Aquaporin PIP1-3/PIP1-4 (PIP1-3) in Zea mays

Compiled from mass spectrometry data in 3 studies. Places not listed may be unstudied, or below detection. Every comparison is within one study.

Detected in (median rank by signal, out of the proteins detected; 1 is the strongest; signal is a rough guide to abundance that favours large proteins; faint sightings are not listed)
- root (Zea mays with Herbaspirillum seropedicae) | no. 130 of 1000 (1 study)
- root | no. 660 of 1600 (2 studies, 24 to 1300)

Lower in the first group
- roots of maize seedlings (var. Dekalb 7815) grown in CaCl2 solution | Herbaspirillum seropedicae HRC54 inoculation vs uninoculated | 1.6x (n=3)